## PA0507 (Probable acyl-CoA dehydrogenase) in Pseudomonas aeruginosa

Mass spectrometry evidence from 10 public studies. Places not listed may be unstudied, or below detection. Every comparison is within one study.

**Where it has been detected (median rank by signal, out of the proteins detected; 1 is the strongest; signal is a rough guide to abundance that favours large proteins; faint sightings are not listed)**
* intracellular in epithelial cells (Pseudomonas aeruginosa with Homo sapiens); rank 680 of 4200 (1 study)
* cultured cells (Pseudomonas aeruginosa with Pseudomonas phage WCHPA-P1); rank 1000 of 3400 (1 study)
* cultured cells; rank 1400 of 3100 (8 studies, middle half 1200 to 1800)
* cultured cells (Pseudomonas aeruginosa with Pseudomonas phage phiKZ); rank 1600 of 3000 (2 studies, 1400 to 1700)

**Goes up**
* hydrogen peroxide (2 h) vs untreated 2 h control — Pseudomonas aeruginosa clinical isolate LESB58 grown in cation-adjusted Mueller-Hinton broth — 1.7x (n=4)
* oxaborole-resistant mutant 5 vs wild type — Pseudomonas aeruginosa cultured in LB medium to early stationary phase — 1.8x (n=4)
* oxaborole-resistant mutant 7 vs wild type — Pseudomonas aeruginosa cultured in LB medium to early stationary phase — 1.9x (n=4)
* oxaborole-resistant mutant 10 vs wild type — Pseudomonas aeruginosa cultured in LB medium to early stationary phase — 1.5x (n=4)
* oxaborole-resistant mutant 11 vs wild type — Pseudomonas aeruginosa cultured in LB medium to early stationary phase — 1.6x (n=4)